xenB Xenobiotic reductase B in Pseudomonas putida [Q88PD0]

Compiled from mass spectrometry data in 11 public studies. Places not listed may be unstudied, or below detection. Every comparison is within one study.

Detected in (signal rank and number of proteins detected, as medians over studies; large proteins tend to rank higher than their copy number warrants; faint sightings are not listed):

- cultured cells [no. 720 of 2100 (11 studies, middle half 650 to 950)]

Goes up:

- Pseudomonas putida KT2440 cells; 0.5 uM PQQ vs DMSO, start-phase culture: 1.7-fold (n=4)
- Pseudomonas putida KT2440 cells; 50 uM PQQ vs DMSO, start-phase culture: 2.7-fold (n=4)

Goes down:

- engineered Pseudomonas putida KT2440 strain 2162 cells; fleQ deletion vs parent strain: 1.7-fold (n=4)
- Pseudomonas putida KT2440 wild-type strain cultures; acetate vs glucose as carbon source: 5-fold (n=3)
- Pseudomonas putida KT2440 engineered strain 2595; 48 h vs 8 h in deepwell plates: 1.8-fold (n=3)
- Pseudomonas putida KT2440 CRISPRi strains engineered for isoprenol production; CRISPRi PP_0368+PP_0751+PP_0812+PP_0815 vs control strain: 2.7-fold (n=3)
- Pseudomonas putida KT2440 CRISPRi strains engineered for isoprenol production; CRISPRi PP_0368+PP_0812+PP_0813+PP_0815 vs control strain: 2.4-fold (n=3)
- Pseudomonas putida KT2440 CRISPRi strains engineered for isoprenol production; CRISPRi PP_0751+PP_0815+PP_4189 vs control strain: 2.2-fold (n=3)
- Pseudomonas putida KT2440 CRISPRi strains engineered for isoprenol production; CRISPRi PP_0751+PP_4191 vs control strain: 1.8-fold (n=3); this study has 6 more such comparisons